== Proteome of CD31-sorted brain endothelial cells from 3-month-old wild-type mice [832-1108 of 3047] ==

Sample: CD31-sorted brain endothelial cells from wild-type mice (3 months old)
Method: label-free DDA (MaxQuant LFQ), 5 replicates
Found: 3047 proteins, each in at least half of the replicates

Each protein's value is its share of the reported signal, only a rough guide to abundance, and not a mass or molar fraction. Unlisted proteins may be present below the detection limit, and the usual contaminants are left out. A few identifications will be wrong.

832. Snx2; 220 ppm
833. H1-1; 210 ppm
834. Sh3bgrl3; 210 ppm
835. Slc1a3; 210 ppm
836. Cend1; 210 ppm
837. Atp2a3; 210 ppm
838. Rpl21; 210 ppm
839. Pon3; 210 ppm
840. Prodh; 210 ppm
841. Rps23; 210 ppm
842. Gbp9; 210 ppm
843. Numa1; 210 ppm
844. Atp13a1; 210 ppm
845. Ndufb3; 210 ppm
846. Tpd52; 210 ppm
847. Pitpna; 210 ppm
848. Slc25a20; 210 ppm
849. Ddx1; 210 ppm
850. Sccpdh; 210 ppm
851. Gnaq; 210 ppm
852. Hspa4l; 210 ppm
853. Fech; 210 ppm
854. Coro1b; 210 ppm
855. Phgdh; 210 ppm
856. Ppt1; 210 ppm
857. Fmo1; 210 ppm
858. Arhgap1; 210 ppm
859. Eif4b; 210 ppm
860. Sfxn1; 210 ppm
861. Slc7a1; 210 ppm
862. Ccar2; 200 ppm
863. Ociad1; 200 ppm
864. Apoe; 200 ppm
865. Cnpy2; 200 ppm
866. Acsl1; 200 ppm
867. Blvrb; 200 ppm
868. Psmc5; 200 ppm
869. Pde2a; 200 ppm
870. Cnn3; 200 ppm
871. Dnm1l; 200 ppm
872. Rpl32; 200 ppm
873. Tmed9; 200 ppm
874. Pon2; 200 ppm
875. Cmpk1; 200 ppm
876. Cryzl2; 200 ppm
877. Psmc1; 200 ppm
878. Tor1aip1; 200 ppm
879. Ppp1r12a; 200 ppm
880. Pcbp2; 200 ppm
881. Fhl1; 200 ppm
882. Copg1; 200 ppm
883. Add3; 200 ppm
884. Pcyox1; 200 ppm
885. C1qbp; 200 ppm
886. Pck2; 200 ppm
887. Hnrnpul1; 200 ppm
888. Ehd1; 200 ppm
889. Psmd1; 200 ppm
890. Naga; 200 ppm
891. Eif4a2; 200 ppm
892. Hspa2; 200 ppm
893. Eif4h; 200 ppm
894. Csrp2; 200 ppm
895. Prkar2a; 200 ppm
896. Psma2; 200 ppm
897. Acot9/Acot10; 200 ppm
898. Snrnp70; 190 ppm
899. Pdhx; 190 ppm
900. Tomm70; 190 ppm
901. Nup155; 190 ppm
902. Ocln; 190 ppm
903. Ak4; 190 ppm
904. Rtcb; 190 ppm
905. Gde1; 190 ppm
906. Smc3; 190 ppm
907. Chdh; 190 ppm
908. Adam10; 190 ppm
909. Sntb2; 190 ppm
910. Clic5; 190 ppm
911. Capg; 190 ppm
912. Bcat2; 190 ppm
913. Napa; 190 ppm
914. Psmc2; 190 ppm
915. Arl6ip5; 190 ppm
916. Syncrip; 190 ppm
917. Eif4a1; 190 ppm
918. Mapre1; 190 ppm
919. Mapk1; 190 ppm
920. Erp29; 190 ppm
921. Psmc6; 190 ppm
922. Tmx3; 190 ppm
923. Sec62; 190 ppm
924. Itga7; 190 ppm
925. Snx5; 190 ppm
926. Hexb; 190 ppm
927. Rdh5; 190 ppm
928. Fmo2; 190 ppm
929. Purb; 190 ppm
930. Pitrm1; 190 ppm
931. Glrx3; 190 ppm
932. Atp6v1g1; 180 ppm
933. Marcks; 180 ppm
934. Hsdl2; 180 ppm
935. Eea1; 180 ppm
936. Ctsa; 180 ppm
937. Dhrs4; 180 ppm
938. Mybbp1a; 180 ppm
939. Ranbp1; 180 ppm
940. Kars1; 180 ppm
941. Tppp3; 180 ppm
942. Abcd3; 180 ppm
943. Ncln; 180 ppm
944. Cdc37; 180 ppm
945. Aldh1l1; 180 ppm
946. Apoo; 180 ppm
947. Eif3c; 180 ppm
948. Fasn; 180 ppm
949. Ppm1f; 180 ppm
950. Timm44; 180 ppm
951. Psmd11; 180 ppm
952. Eps8l2; 180 ppm
953. Aldh1a1; 180 ppm
954. Api5; 180 ppm
955. Basp1; 180 ppm
956. Gpx1; 180 ppm
957. Paics; 180 ppm
958. Dnajb11; 180 ppm
959. Cfl2; 180 ppm
960. Pfas; 180 ppm
961. Rap1gds1; 180 ppm
962. Psmc4; 180 ppm
963. Psme2; 180 ppm
964. Mtpn; 180 ppm
965. Ssr1; 180 ppm
966. Anxa4; 180 ppm
967. Prkar1a; 180 ppm
968. Txnl1; 180 ppm
969. Serpinb9; 180 ppm
970. Ngp; 180 ppm
971. Lamc1; 180 ppm
972. Psmb4; 180 ppm
973. Pdk3; 180 ppm
974. Slc4a1; 180 ppm
975. Sec23a; 170 ppm
976. Psmc3; 170 ppm
977. Impa1; 170 ppm
978. Eif3b; 170 ppm
979. Psma4; 170 ppm
980. Sf3a1; 170 ppm
981. Mvp; 170 ppm
982. Comt; 170 ppm
983. Rabep1; 170 ppm, detected in 4 of 5
984. Cyb5r1; 170 ppm
985. Wars1; 170 ppm
986. Apool; 170 ppm
987. Psmb2; 170 ppm
988. Psmd3; 170 ppm
989. Hnrnpll; 170 ppm
990. Sorbs3; 170 ppm
991. Rpl35; 170 ppm
992. Cpne1; 170 ppm
993. Sugt1; 170 ppm
994. Nceh1; 170 ppm
995. Sord; 170 ppm
996. Nqo1; 170 ppm
997. Macroh2a1; 170 ppm
998. Nckap1; 170 ppm
999. Akr7a2; 170 ppm
1000. G3bp1; 170 ppm
1001. Tgfb1i1; 170 ppm
1002. Snx6; 170 ppm
1003. Arsb; 170 ppm
1004. Hnrnph1; 170 ppm
1005. Eloc; 160 ppm
1006. Dync1i2; 160 ppm
1007. Acss3; 160 ppm
1008. Clpp; 160 ppm
1009. Hmgcl; 160 ppm
1010. RTRAF; 160 ppm
1011. Dlg1; 160 ppm
1012. FAM120A; 160 ppm
1013. Ech1; 160 ppm
1014. Rpl24; 160 ppm
1015. Reep5; 160 ppm
1016. Cotl1; 160 ppm
1017. Pfkm; 160 ppm
1018. Des; 160 ppm
1019. Limch1; 160 ppm
1020. Sec61a1; 160 ppm
1021. Dnaja2; 160 ppm
1022. Shmt2; 160 ppm
1023. Atp6v0a1; 160 ppm
1024. Gbp2; 160 ppm
1025. Stim1; 160 ppm
1026. Rcc1; 160 ppm
1027. Slco1a4; 160 ppm
1028. Tsc22d1/Tsc22d2; 160 ppm
1029. Gnao1; 160 ppm
1030. Agfg1; 160 ppm
1031. Ppp1cb; 160 ppm
1032. Afg3l2; 160 ppm
1033. Timm50; 160 ppm
1034. Rab18; 160 ppm
1035. Igf2r; 160 ppm
1036. Dcps; 160 ppm
1037. Rps15a; 160 ppm
1038. Erap1; 160 ppm
1039. Acox1; 160 ppm
1040. Get3; 150 ppm
1041. Eif4g1; 150 ppm
1042. Tuba4a; 150 ppm
1043. Raly; 150 ppm
1044. Smarcc2; 150 ppm
1045. Mtx2; 150 ppm
1046. Cyfip1; 150 ppm
1047. Eif2s1; 150 ppm
1048. Eif4a3; 150 ppm
1049. Fahd2a; 150 ppm
1050. Sf1; 150 ppm
1051. Farsb; 150 ppm
1052. Clip1; 150 ppm
1053. Atp11c; 150 ppm
1054. Hcfc1; 150 ppm
1055. Psmb5; 150 ppm
1056. Clint1; 150 ppm
1057. Atic; 150 ppm
1058. Twf1; 150 ppm
1059. Glb1; 150 ppm
1060. Otub1; 150 ppm
1061. Lypla1; 150 ppm
1062. Atp6v1h; 150 ppm
1063. Pafah1b1; 150 ppm
1064. Pafah1b2; 150 ppm
1065. Sirt2; 150 ppm
1066. Rab35; 150 ppm
1067. Vwa8; 150 ppm
1068. Pgm5; 150 ppm
1069. Hspa1b/Hspa1a; 150 ppm
1070. Myl9; 150 ppm
1071. Dag1; 150 ppm
1072. Rida; 150 ppm
1073. Agk; 150 ppm
1074. Rap1b; 150 ppm
1075. Glyr1; 150 ppm
1076. Blmh; 150 ppm
1077. Capza1; 150 ppm
1078. Rnpep; 150 ppm
1079. Atp2b1; 150 ppm
1080. Arpc5; 150 ppm
1081. Farsa; 150 ppm
1082. Skp1; 150 ppm
1083. Ilf2; 140 ppm
1084. Pak2; 140 ppm
1085. Txndc5; 140 ppm
1086. Psmd13; 140 ppm
1087. Rpl36a; 140 ppm
1088. Hdhd2; 140 ppm
1089. H2ac20/Hist2h2aa1; 140 ppm
1090. Scarb2; 140 ppm
1091. Nptn; 140 ppm
1092. Tmx1; 140 ppm
1093. Sae1; 140 ppm
1094. Mlec; 140 ppm
1095. Gna11; 140 ppm
1096. Galm; 140 ppm
1097. Srrt; 140 ppm
1098. Zyx; 140 ppm
1099. Zmpste24; 140 ppm
1100. Eci2; 140 ppm
1101. Gpd1l; 140 ppm
1102. Apeh; 140 ppm
1103. Arl3; 140 ppm
1104. Mcee; 140 ppm
1105. Ybx1; 140 ppm
1106. Huwe1; 140 ppm
1107. Lin7c; 140 ppm
1108. Rab21; 140 ppm